# Aedes aegypti 5577524 – Fatty acid desaturase domain-containing protein

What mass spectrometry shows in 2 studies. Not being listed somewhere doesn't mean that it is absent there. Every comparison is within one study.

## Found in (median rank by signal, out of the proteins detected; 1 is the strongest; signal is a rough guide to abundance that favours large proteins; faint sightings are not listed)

Aag-2 cells (Aedes aegypti with Chikungunya virus); #640 of 1300 (1 study)
testis (Aedes aegypti with Wolbachia pipientis); #930 of 2400 (1 study)
Aag-2 cells; #740 of 1400 (1 study)

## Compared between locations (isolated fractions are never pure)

Aedes aegypti; early embryo vs testis: quantified only in testis (n=3)